Title: Caenorhabditis elegans eol-1 Decapping nuclease [A5JYX9]

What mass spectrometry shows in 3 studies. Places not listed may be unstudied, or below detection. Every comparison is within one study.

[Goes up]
- day 6 vs day 0, wild type — insoluble protein aggregates from Caenorhabditis elegans — quantified only in wt D6 (n=3)
- ufd-3 mutant vs wild type — whole Caenorhabditis elegans worms — quantified only in ufd-3 mutant (n=3)
- ncl-1 RNAi vs control RNAi at adult day 12 — whole adult Caenorhabditis elegans worms fed E. coli HT115 — 1.8x (n=5)